cops7a – COP9 constitutive photomorphogenic homolog subunit 7A in Danio rerio

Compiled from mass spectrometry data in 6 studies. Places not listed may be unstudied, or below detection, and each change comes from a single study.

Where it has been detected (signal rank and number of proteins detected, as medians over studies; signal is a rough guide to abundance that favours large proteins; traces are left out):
embryo — rank 920 of 2700 (2 studies, 700 to 1100)
larval trunk — rank 2300 of 6800 (1 study)
sperm — rank 2000 of 4700 (1 study)
ventricle — rank 2300 of 5000 (1 study)
atrium — rank 2400 of 5300 (1 study)
PAC2 cells — rank 3600 of 6400 (1 study)